Chlamydomonas reinhardtii 60S ribosomal protein L13 (CHLRE_14g630100v5)

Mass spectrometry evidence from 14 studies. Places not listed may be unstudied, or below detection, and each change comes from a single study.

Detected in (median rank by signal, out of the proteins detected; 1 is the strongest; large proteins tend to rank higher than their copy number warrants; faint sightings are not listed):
- cultured cells [no. 100 of 2600 (11 studies, middle half 72 to 120)]

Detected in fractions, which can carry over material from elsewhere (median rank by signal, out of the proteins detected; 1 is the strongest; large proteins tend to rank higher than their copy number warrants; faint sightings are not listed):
- cultured cells, nucleus [no. 42 of 460 (1 study)]
- cultured cells, membranes [no. 130 of 1800 (1 study)]
- cultured cells, thylakoids [no. 160 of 2200 (1 study)]

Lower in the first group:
- very low CO2 (24 h) vs high CO2, in wild type — Chlamydomonas reinhardtii CC-4349 cells grown photoautotrophically — 1.7x (n=6)